Title: C7 – Complement component C7, Mus musculus

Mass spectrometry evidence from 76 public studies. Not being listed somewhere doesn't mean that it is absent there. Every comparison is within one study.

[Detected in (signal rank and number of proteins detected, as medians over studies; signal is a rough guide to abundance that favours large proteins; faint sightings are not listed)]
• synovial fluid	rank 43 of 2000 (1 study)
• efferent mesenteric lymph	rank 78 of 350 (1 study)
• afferent mesenteric lymph	rank 86 of 330 (1 study)
• blood plasma	rank 130 of 700 (6 studies, 61 to 260)
• cardiomyocytes	rank 460 of 5500 (1 study)
• cerebrospinal fluid	rank 380 of 1800 (5 studies, 150 to 730)
• subcutaneous white adipose tissue	rank 790 of 6100 (1 study)
• calvaria	rank 800 of 4600 (1 study)
• blood plasma (Mus musculus with Candida albicans)	rank 210 of 300 (1 study)
• feces (microbial community with Mus musculus)	rank 340 of 750 (1 study)
• gonadal adipose tissue	rank 1000 of 6400 (1 study)
• adipose tissue	rank 1200 of 6500 (1 study)
• visceral adipose tissue	rank 1500 of 8700 (1 study)
• right atrium	rank 1200 of 5500 (1 study)
• subcutaneous adipose tissue	rank 1600 of 8700 (1 study)
• left atrium	rank 1300 of 5500 (1 study)
• brown adipose tissue	rank 1900 of 6300 (2 studies, 820 to 3000)
• quadriceps muscle	rank 1700 of 4700 (2 studies, 1000 to 2500)
• lung	rank 2000 of 6300 (10 studies, middle half 1700 to 2300)
• heart left ventricle	rank 1900 of 5100 (2 studies, 1700 to 2000)
• aorta	rank 1000 of 1500 (1 study)
• bone marrow	rank 2500 of 7600 (2 studies, 2000 to 3000)
• heart	rank 2000 of 4500 (8 studies, middle half 1300 to 2800)
• thoracic aorta	rank 2700 of 7900 (1 study)
• testis	rank 3000 of 8300 (2 studies, 2400 to 3700)
• pelvis	rank 2800 of 6100 (1 study)
• forearm bone	rank 2900 of 6400 (1 study)
• left ventricle	rank 2500 of 4900 (2 studies, 1700 to 3300)
• right ventricle	rank 2600 of 5000 (2 studies, 1900 to 3300)
• gastrocnemius muscle	rank 2600 of 4700 (2 studies, 2400 to 2700)
• soleus muscle	rank 2800 of 5000 (3 studies, 1900 to 3000)
• liver	rank 3300 of 6100 (16 studies, middle half 2400 to 3800)
• kidney	rank 3300 of 5800 (4 studies, 2400 to 3900)
• spleen	rank 4100 of 7600 (2 studies, 3400 to 4800)
• femur	rank 3800 of 6200 (1 study)
• pancreas	rank 4400 of 7900 (1 study)
• brain	rank 3900 of 6000 (3 studies, 3700 to 5600)
• stomach	rank 4300 of 7100 (1 study)
• kidney glomerulus	rank 4800 of 8800 (1 study)
• glomeruli	rank 5100 of 9700 (1 study)

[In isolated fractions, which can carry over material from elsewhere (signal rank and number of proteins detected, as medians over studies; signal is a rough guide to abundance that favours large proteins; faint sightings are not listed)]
• blood serum, HDL	rank 130 of 610 (1 study)
• bone marrow neutrophils, neutrophil extracellular traps (Mus musculus with SFTS virus)	rank 630 of 4200 (1 study)
• gastrocnemius muscle, soluble fraction	rank 1200 of 4300 (1 study)

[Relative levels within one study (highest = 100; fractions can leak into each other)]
• right atrium 100, left atrium 91, left ventricle 51, right ventricle 49
• kidney 100, liver 72, brain 49
• subcutaneous white adipose tissue 100, gonadal adipose tissue 64, heart 52, skeletal muscle 42, down to large intestine 7

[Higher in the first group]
• high-fat diet vs regular chow diet, 6 months, in aorta of Ldlr-deficient mice: 1.5x (n=4)
• liver-specific Uox knockout vs control, in kidney of mice with hepatocyte-specific Uox deletion and control mice: 2.4x (n=6)
• anti-THSD7A IgG vs control IgG, in wild-type mice, in isolated glomeruli of mice: 2.9x (n=7)
• cerulein-induced acute pancreatitis vs sham, in pancreas of mice: 2.5x (n=6)

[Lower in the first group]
• activated vs naive, in primary B cells from mouse lymph nodes: quantified only in Naive (n=3)
• LPS and IL-4 (24 h) vs naive, in CD19+ B cells sorted from lymph nodes of adult C57BL/6 mice: quantified only in naive (n=3)
• anti-IgM (40 h) vs naive, in B cells purified from lymph nodes of adult C57BL/6 mice: quantified only in naive (n=3)
• anti-IgM + anti-CD40 (40 h) vs naive, in B cells purified from lymph nodes of adult C57BL/6 mice: quantified only in naive (n=3)
• high-fat diet vs chow diet, both without exercise, in blood plasma of male C57BL/6J mice: 1.7x (n=11)
• 5 days after Trypanosoma brucei brucei infection vs before infection, in control Black mice, in blood plasma of C57BL/6 (Black) mice: 2.8x (n=4)
• 12 days after Trypanosoma brucei brucei infection vs before infection, in control Black mice, in blood plasma of C57BL/6 (Black) mice: 3.9x (n=3)
• 12 days after Trypanosoma brucei brucei infection vs before infection, in haptoglobin-knockout mice, in blood plasma of haptoglobin-knockout mice: 2.7x (n=3)
• adenine-induced chronic kidney disease vs control diet, both vehicle-treated, in blood serum of adult male C57BL/6JCrl mice: 1.6x (n=5)
• high-fat diet vs normal chow diet, in interscapular brown adipose tissue of mice: 1.5x (n=4)
• Rbm20 P635L knock-in vs wild type, in NP-40 soluble fraction of left ventricles of 14-17 week old mice: 2.6x (n=6)
• Slc6a6 (TauT) knockout vs wild type, in Lin-negative leukemia stem cells sorted from spleens of leukemic mice: 2.2x (n=5)
• hepatocyte Tsc1 knockout vs wild type, in livers of adult female mice after 24 h fasting: 1.3x (n=4)
• high-fat diet vs normal chow diet, in liver of mice: 1.5x (n=8)

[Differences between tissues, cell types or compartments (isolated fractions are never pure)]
• kidney vs brain, in Mus musculus: 2x higher (n=2)
• left atrium vs left ventricle, in heart tissue of mice: 1.7x higher (n=3)
• liver vs brain, in Mus musculus: 1.5x higher (n=2)
• right atrium vs right ventricle, in heart tissue of mice: 2x higher (n=3)